## Tc00.1047053510575.20 – Uncharacterized protein, Trypanosoma cruzi

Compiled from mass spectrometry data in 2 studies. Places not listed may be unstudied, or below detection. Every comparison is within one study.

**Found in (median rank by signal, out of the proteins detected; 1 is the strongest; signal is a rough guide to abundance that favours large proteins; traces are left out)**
- cultured cells (Trypanosoma cruzi with Rattus norvegicus)	no. 1900 of 3100 (1 study)
- cultured cells	no. 1900 of 3200 (1 study)
- epimastigotes	no. 3300 of 7500 (1 study)

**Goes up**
- Trypanosoma cruzi Sylvio X10 metacyclic trypomastigotes purified from culture vs Trypanosoma cruzi Sylvio X10 epimastigotes from axenic culture | metacyclic trypomastigotes vs epimastigotes | 2.8x (n=4)